## Zea mays LOC100382103 – 26S proteasome non-ATPase regulatory subunit 12 homolog B

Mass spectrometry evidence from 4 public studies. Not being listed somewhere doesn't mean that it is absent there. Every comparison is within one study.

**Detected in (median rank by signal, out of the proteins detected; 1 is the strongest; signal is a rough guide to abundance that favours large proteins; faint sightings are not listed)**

- root	rank 660 of 2200 (3 studies, 430 to 800)
- leaf	rank 690 of 1500 (1 study)
- root (Zea mays with Herbaspirillum seropedicae)	rank 610 of 1000 (1 study)

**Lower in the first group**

- leaves of popcorn maize seedlings of the osmotic-tolerant inbred line 1824-2 | PEG osmotic stress vs control in tolerant line | 1.9x (n=3)